== Dmel\CG33127 (IP10114p) in Drosophila melanogaster ==

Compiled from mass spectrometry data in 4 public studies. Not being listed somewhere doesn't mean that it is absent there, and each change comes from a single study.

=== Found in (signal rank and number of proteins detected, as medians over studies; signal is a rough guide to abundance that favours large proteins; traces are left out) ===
midgut  #490 of 1400 (3 studies, 480 to 1400)

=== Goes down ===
dissected guts of adult male Drosophila melanogaster | P. entomophila infection (6 h) vs uninfected | 2.6x (n=5)
dissected guts of adult male Drosophila melanogaster | P. entomophila infection (16 h) vs uninfected | 4.2x (n=5)
dissected guts of adult female Drosophila melanogaster | P. entomophila infection (16 h) vs uninfected | 7x (n=5)
midguts of w1118 Drosophila melanogaster animals | 0 h RPF vs -4 h RPF | 2.7x (n=4)